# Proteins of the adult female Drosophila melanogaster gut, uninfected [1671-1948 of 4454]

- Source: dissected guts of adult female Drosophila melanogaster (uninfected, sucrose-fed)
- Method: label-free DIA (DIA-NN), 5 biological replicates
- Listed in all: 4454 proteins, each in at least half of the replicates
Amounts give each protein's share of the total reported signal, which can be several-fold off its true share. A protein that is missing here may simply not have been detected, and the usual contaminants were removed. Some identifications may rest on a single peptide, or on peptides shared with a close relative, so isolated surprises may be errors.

- RhoGAP1A – Rho GTPase activating protein at 1A, isoform E: 58 ppm
- Prosalpha6 – Proteasome subunit alpha type-1: 58 ppm
- Stat92E – Signal transducer and transcription activator: 58 ppm
- Dmel\CG4563 – RE01528p: 58 ppm
- if – Integrin alpha-PS2: 58 ppm
- sky – GTPase-activating protein skywalker: 58 ppm
- Marf – Transmembrane GTPase Marf: 58 ppm
- Dmel\CG11655 – RH04535p: 58 ppm
- Dmel\CG10565 – DnaJ homolog subfamily C member 2: 58 ppm
- ninaD – FI02050p: 58 ppm
- Dmel\CG4835 – Chitin-binding type-2 domain-containing protein: 58 ppm
- Drp1 – Dynamin-1-like protein: 58 ppm
- BcDNA:RE41194 – GEO07745p1: 58 ppm
- Dmel\CG2246 – GH23275p: 58 ppm
- mIF2 – FI21480p1: 58 ppm
- CG5356 – U6 snRNA-associated Sm-like protein LSm4: 58 ppm
- Dmel\CG15814 – FI05221p: 58 ppm
- Dmel\CG4829 – Uncharacterized protein, isoform B: 57 ppm
- Mlc-c – Myosin-2 essential light chain: 57 ppm
- Mco1 – FI03373p: 57 ppm
- Ptcd3 – Small ribosomal subunit protein mS39: 57 ppm
- Dmel\CG11975 – LD32381p: 57 ppm
- Pp2A-29B – Serine/threonine-protein phosphatase PP2A 65 kDa regulatory subunit: 57 ppm
- Gint3 – GDI interacting protein 3, isoform B: 57 ppm
- CG5382 – Zinc finger protein-like 1 homolog: 57 ppm
- Rpt5 – 26S proteasome regulatory complex subunit p50: 57 ppm
- CG8306 – Putative fatty acyl-CoA reductase CG8306: 57 ppm
- Dmel\CG13991 – Uncharacterized protein: 57 ppm
- Sec31 – Secretory 31, isoform D: 57 ppm
- alien – COP9 signalosome complex subunit 2: 57 ppm
- Pym – Partner of Y14 and mago: 57 ppm
- Pka-C1 – cAMP-dependent protein kinase catalytic subunit 1: 57 ppm
- Nulp1 – BcDNA.GH11023: 57 ppm
- NO66 – Bifunctional lysine-specific demethylase and histidyl-hydroxylase NO66: 57 ppm
- eIF2Bepsilon – eIF-2B GDP-GTP exchange factor subunit epsilon: 56 ppm
- Cyp309a1 – Probable cytochrome P450 309a1: 56 ppm
- gas – carboxylesterase: 56 ppm
- Hrs – Hepatocyte growth factor-regulated tyrosine kinase substrate: 56 ppm
- Crk – Adapter molecule Crk: 56 ppm
- HisRS – Histidine--tRNA ligase: 56 ppm
- CRAT – Carnitine O-Acetyl-Transferase, isoform A: 56 ppm
- Dlic – Dynein light intermediate chain: 56 ppm
- P5cr-2 – Pyrroline-5-carboxylate reductase: 56 ppm
- shop – Sulfite oxidase, mitochondrial: 56 ppm
- Dmel\CG13309 – Chitin-binding type-2 domain-containing protein: 56 ppm
- Scamp – Secretory carrier-associated membrane protein: 56 ppm
- CG9416-PA – FXNA-like protease: 56 ppm
- sel – Protein seele: 56 ppm
- galectin – Galectin: 56 ppm
- Stim – Stromal interaction molecule homolog: 56 ppm
- Dmel\CG12974 – RE38102p: 56 ppm
- mRpL23 – Large ribosomal subunit protein uL23m: 56 ppm
- Neb-cGP – Neb-cGP, isoform A: 56 ppm
- AGBE – 1,4-alpha-glucan branching enzyme: 56 ppm
- Txl – AT08565p: 56 ppm
- Dmel\CG33181 – Uncharacterized protein, isoform C: 56 ppm
- Uggt – UDP-glucose:glycoprotein glucosyltransferase: 55 ppm
- Cdlc2/ctp – Dynein light chain 2, cytoplasmic: 55 ppm
- EndoA – Endophilin-A: 55 ppm
- mor – Brahma associated protein 155 kDa: 55 ppm
- BEST:LD29996 – GH21273p: 55 ppm
- slf – HL04814p: 55 ppm
- EloC – Elongin-C: 55 ppm
- Damm – Daydream: 55 ppm
- GATAe – GATAe, isoform A: 55 ppm
- Dhpr – Dihydropteridine reductase: 55 ppm
- Nup358 – E3 SUMO-protein ligase RanBP2: 55 ppm
- mEFTs – Elongation factor Ts, mitochondrial: 55 ppm
- Dmel\CG8993 – GEO01508p1: 55 ppm
- Naxd – ATP-dependent (S)-NAD(P)H-hydrate dehydratase: 55 ppm
- Dmel\CG18178 – GH03795p: 55 ppm
- SP108 – FI06405p: 55 ppm
- Usp5 – Ubiquitin carboxyl-terminal hydrolase: 55 ppm
- Stoml2 – IP15825p: 55 ppm
- Tcs6 – L antigen family member 3: 55 ppm
- Mct1 – EG:103B4.3 protein: 55 ppm
- Dmel\CG1774 – GH08048p: 55 ppm
- nito – RNA-binding protein spenito: 55 ppm
- Grx1 – Glutaredoxin-2, mitochondrial: 54 ppm
- Dmel\CG10337 – Ascorbate ferrireductase (transmembrane): 54 ppm
- cib – Ciboulot, isoform A: 54 ppm
- Dmel\CG6983 – Adipose-secreted signaling protein: 54 ppm
- Galt – Probable galactose-1-phosphate uridylyltransferase: 54 ppm
- Pi3K68D – LD28067p: 54 ppm
- Rheb – GTP-binding protein Rheb homolog: 54 ppm
- atilla – Protein quiver: 54 ppm
- atl – Atlastin: 54 ppm
- Ptp52F – Protein-tyrosine-phosphatase: 54 ppm
- Dmel\CG16772 – FI17342p1: 54 ppm, seen in 4 of 5
- Dmel\CG7542 – AT07769p: 54 ppm
- Mgtor – Nucleoprotein TPR: 54 ppm
- ubl – Ubiquitin-like protein 5: 54 ppm
- Seipin – Seipin: 54 ppm
- Est-6 – Esterase-6: 54 ppm
- sds22 – GH07711p: 53 ppm
- Nup205 – Nuclear pore complex protein Nup205: 53 ppm
- Dmel\CG5567 – FI11325p: 53 ppm
- l(2)tid – DnaJ homolog l(2)tid, mitochondrial: 53 ppm
- Kank – Kank, isoform D: 53 ppm
- Dmel\CG9953 – Serine protease K12H4.7: 53 ppm
- Dmel\CG1648 – Uncharacterized protein, isoform B: 53 ppm
- Etf-QO – Electron transfer flavoprotein-ubiquinone oxidoreductase: 53 ppm
- Dmel\CG7322 – RH57257p: 53 ppm
- cyri – GH09096p: 53 ppm
- GstD10 – Glutathione S transferase D10, isoform A: 53 ppm
- PIG-U – LD37974p: 53 ppm
- Dmel\CG2065 – NADP-retinol dehydrogenase: 53 ppm
- Dcr-2 – Endoribonuclease Dcr-2: 53 ppm
- parvin – GH23568p: 53 ppm
- Nup214 – Nuclear pore complex protein Nup214: 53 ppm
- mRpL10 – Large ribosomal subunit protein uL10m: 53 ppm
- MICAL-like – LD45758p: 52 ppm
- Rfc37 – Replication factor C subunit 2: 52 ppm
- crq – Protein croquemort: 52 ppm
- CG3817 – RRP15-like protein: 52 ppm
- axo – Axotactin: 52 ppm
- Pus1 – Pseudouridine synthase 1, isoform B: 52 ppm
- Acn – Acinus, isoform A: 52 ppm
- sau – Golgi phosphoprotein 3 homolog sauron: 52 ppm
- Dmel\CG13658 – CHK domain-containing protein: 52 ppm
- mRpL53 – Mitochondrial ribosomal protein L53: 52 ppm
- nocte – LP18708p: 52 ppm
- Ccdc56 – Cytochrome c oxidase assembly factor 3, mitochondrial: 52 ppm
- Lsd-2 – Lipid storage droplets surface-binding protein 2: 52 ppm
- oys – Lysophospholipid acyltransferase 6: 52 ppm
- Dmel\CG8132 – omega-amidase: 52 ppm
- Dmel\CG14630 – Gamma-butyrobetaine dioxygenase: 52 ppm
- anon-WO0172774.138 – GM09977p: 52 ppm
- AP-2mu – Adaptor protein complex 2, mu subunit, isoform A: 52 ppm
- Dera – Deoxyribose-phosphate aldolase: 52 ppm
- CG15014 – THUMP domain-containing protein 1 homolog: 52 ppm
- CG9588 – 26S proteasome non-ATPase regulatory subunit 9: 52 ppm
- Dmel\CG14715 – Peptidylprolyl isomerase: 51 ppm
- mIF3 – Mitochondrial translation initiation factor 3, isoform C: 51 ppm
- Arpc3A – Actin-related protein 2/3 complex subunit 3: 51 ppm
- Hykk – Hydroxylysine kinase: 51 ppm
- Ist1 – IST1 homolog: 51 ppm
- hebe – GH10642p: 51 ppm
- Pfdn6 – Probable prefoldin subunit 6: 51 ppm
- CG43427 – Uncharacterized protein CG43427: 51 ppm
- Arf6 – ADP-ribosylation factor 6: 51 ppm
- Dmel\CG16826 – Uncharacterized protein, isoform A: 51 ppm
- Dmel\CG3702 – LP05054p: 51 ppm
- cdi – Center divider, isoform A: 51 ppm
- eIF3i – Eukaryotic translation initiation factor 3 subunit I: 51 ppm
- gish – Gilgamesh, isoform L: 51 ppm
- Elp6 – Elongator complex protein 6: 51 ppm
- Dys – Dystrophin, isoforms A/C/F/G/H: 51 ppm
- for – cGMP-dependent protein kinase, isozyme 2 forms cD4/T1/T3A/T3B: 51 ppm
- pod1 – Coronin: 51 ppm
- Arl1 – ADP-ribosylation factor-like protein 1: 51 ppm
- CG7090 – FI06485p: 50 ppm
- Psn – Presenilin homolog: 50 ppm
- DENR – Density-regulated protein homolog: 50 ppm
- CG7611 – WD repeat-containing protein 26 homolog: 50 ppm
- Dmel\CG12560 – IP09231p: 50 ppm
- CIAPIN1 – Anamorsin homolog: 50 ppm
- vnd – Homeobox protein vnd: 50 ppm
- Dmel\CG2680 – RE47284p: 50 ppm
- Adgf-D – Adenosine deaminase: 50 ppm
- Dmel\CG6707 – Phosphatidylinositol-4,5-bisphosphate 4-phosphatase: 50 ppm
- mal – Molybdenum cofactor sulfurase: 50 ppm
- Exo84 – Exocyst complex component 8: 50 ppm
- Karybeta3 – FI07923p: 50 ppm
- TM9SF4 – Transmembrane 9 superfamily member: 50 ppm
- Npc1b – NPC intracellular cholesterol transporter 1 homolog 1b: 50 ppm
- Dmel\CG2540 – Gamma-glutamylcyclotransferase: 50 ppm
- Nha1 – Na[+]/H[+] hydrogen antiporter 1, isoform A: 50 ppm
- Dmel\CG17660 – GH17801p: 50 ppm
- EMC3 – ER membrane protein complex subunit 3: 50 ppm
- Dmel\CG16753 – LD46404p: 50 ppm
- Akap200 – A-kinase anchor protein 200: 50 ppm
- RPA2 – CG9273 protein: 50 ppm
- Npc2h – GEO08227p1: 50 ppm
- Nak – Numb-associated kinase, isoform A: 50 ppm
- Elp2 – Elongator complex protein 2: 50 ppm
- Tsp42Eq – FI23944p1: 49 ppm
- Cyp4g1 – Cytochrome P450 4g1: 49 ppm
- Dmel\CG6908 – Uncharacterized protein, isoform A: 49 ppm
- Nop10 – H/ACA ribonucleoprotein complex subunit 3: 49 ppm
- Spt5 – Transcription elongation factor SPT5: 49 ppm
- sktl – Phosphatidylinositol 4-phosphate 5-kinase type-1 sktl: 49 ppm
- Rab35 – LD21953p: 49 ppm
- GckIII – non-specific serine/threonine protein kinase: 49 ppm
- NUCB1 – Nucleobindin 1: 49 ppm
- Gart – Trifunctional purine biosynthetic protein adenosine-3: 49 ppm
- Dmel\CG4462 – IP21853p: 49 ppm
- Dmel\CG10344 – Palmitoyltransferase: 49 ppm
- Dmel\CG33966 – CRAL-TRIO domain-containing protein: 49 ppm
- c11.1 – C11.1, isoform A: 49 ppm
- Ktl – GH08630p: 49 ppm
- puml – Pummelig, isoform A: 49 ppm
- Ugt305A1 – UDP-glycosyltransferase family 305 member A1, isoform A: 48 ppm
- betaGlu – Beta-glucuronidase: 48 ppm
- Mmp1 – Matrix metalloproteinase 1, isoform C: 48 ppm
- Obp99a – General odorant-binding protein 99a: 48 ppm
- Tg – protein-glutamine gamma-glutamyltransferase: 48 ppm
- Dmel\CG10126 – GH08978p: 48 ppm
- Pka-R2 – cAMP-dependent protein kinase type II regulatory subunit: 48 ppm
- HIPP1 – FI23914p1: 48 ppm
- Acph-1 – Acid phosphatase 1, isoform B: 48 ppm
- Dmel\CG11811 – Guanylate kinase: 48 ppm
- Ubqn – Ubiquilin-like protein: 48 ppm
- RanBP3 – LD02979p: 48 ppm
- Pp2B-14D/CanA-14F – Serine/threonine-protein phosphatase 2B catalytic subunit 2: 48 ppm
- Dmel\CG14606 – Uncharacterized protein, isoform C: 48 ppm
- Dmel\CG11858 – Peptidyl-prolyl cis-trans isomerase: 48 ppm
- shg – DE-cadherin: 48 ppm
- mRpL4 – Large ribosomal subunit protein uL4m: 48 ppm
- BP1015 – DUF753 domain-containing protein: 48 ppm
- RhoGAP92B – Rho GTPase-activating protein 92B: 48 ppm
- Ip259 – Ribosome biogenesis protein NSA2 homolog: 48 ppm
- Daao1 – RE49860p: 48 ppm
- Dmel\CG9864 – LP19554p: 48 ppm
- mRpL14 – 60S ribosomal protein L23: 48 ppm
- Uba5 – Ubiquitin-like modifier-activating enzyme 5: 48 ppm
- BcDNA:GH22993 – Elongation of very long chain fatty acids protein: 48 ppm
- Ufd1 – Ubiquitin fusion degradation protein 1 homolog: 48 ppm
- c12.2 – C12.2, isoform B: 48 ppm
- Su(var)205 – Heterochromatin protein 1: 48 ppm
- p24-1 – P24-related-1, isoform A: 48 ppm
- Acbp7 – LD25952p: 48 ppm
- EP(2)2054 – RNA helicase: 48 ppm
- Gga – Golgi-localized, gamma-adaptin ear containing, ARF binding protein: 48 ppm
- CG12466 – MIP01391p: 47 ppm
- Cdep – Moesin/ezrin/radixin homolog 1: 47 ppm
- Polr2A – DNA-directed RNA polymerase II subunit RPB1: 47 ppm
- Pez – Pez, isoform A: 47 ppm
- Dmel\CG17168 – RE68879p: 47 ppm
- emb – Exportin-1: 47 ppm
- BcDNA.GH02439 – BcDNA.GH02439: 47 ppm
- jbug – Jitterbug, isoform N: 47 ppm, seen in 4 of 5
- lic – Licorne: 47 ppm
- dlg1 – Disks large 1 tumor suppressor protein: 47 ppm
- DCTN4-p62 – Dynactin 4, p62 subunit: 47 ppm
- Cbp53E – Calbindin-32: 47 ppm
- zetaCOP – Coatomer subunit zeta: 47 ppm
- Sf3b1 – Splicing factor 3b subunit 1, isoform A: 47 ppm
- Ykt6 – LD34211p: 47 ppm
- Dmel\CG7408 – Uncharacterized protein, isoform B: 47 ppm
- Pgm2a – Phosphoglucomutase 2a: 47 ppm
- CG11017 – Uncharacterized protein, isoform F: 46 ppm
- ppan – Protein Peter pan: 46 ppm
- Dmel\CG1486 – Pyridoxal-dependent decarboxylase domain-containing protein 1: 46 ppm
- lqf – FI19443p1: 46 ppm
- Dmel\CG12935 – LD08826p: 46 ppm
- nrm – Neuromusculin, isoform E: 46 ppm
- Strn-Mlck – Stretchin-Mlck, isoform U: 46 ppm
- Arpc5 – Actin-related protein 2/3 complex subunit 5: 46 ppm
- GILT2 – GILT-like protein 2: 46 ppm
- CG45078 – Uncharacterized protein CG45078: 46 ppm
- Lsm12a – LSM12 homolog A: 46 ppm
- Cse1 – Exportin-2: 46 ppm
- Ggt-1 – Gamma-glutamyl transpeptidase, isoform A: 46 ppm
- BcDNA:LP01183 – CG8661 protein: 46 ppm
- Tcs3 – Probable tRNA N6-adenosine threonylcarbamoyltransferase: 46 ppm
- Dmel\CG13907 – GH22266p: 46 ppm
- Dmel\CG3198 – RH42690p: 46 ppm
- Stam – Jak pathway signal transduction adaptor molecule: 46 ppm
- Fkbp14 – Peptidylprolyl isomerase: 46 ppm
- Cht9 – Chitinase 9: 46 ppm
- unc-45 – FI21225p1: 46 ppm
- Dmel\CG31436 – IP12392p: 46 ppm
- Pka-R1 – cAMP-dependent protein kinase type I regulatory subunit: 46 ppm
- nmd – GH08677p: 46 ppm
- Membrin – Probable Golgi SNAP receptor complex member 2: 45 ppm
- Vps29 – Vacuolar protein sorting-associated protein 29: 45 ppm
- wuho – tRNA (guanine-N(7)-)-methyltransferase non-catalytic subunit wuho: 45 ppm
- Dmel\CG6052 – ABC transporter domain-containing protein: 45 ppm
- RnpS1 – LD23870p: 45 ppm
- Dmel\CG17121 – RH48101p: 45 ppm
- Rcc1 – Regulator of chromosome condensation: 45 ppm
- Sec24AB – Secretory 24AB, isoform A: 45 ppm
- mRpS21 – Mitochondrial ribosomal protein S21, isoform A: 45 ppm
- CG15197 – LP13185p: 45 ppm
- AnxB10 – Annexin B10: 45 ppm
- MAN1 – Inner nuclear membrane protein Man1: 45 ppm
- Vap33 – LD30122p: 45 ppm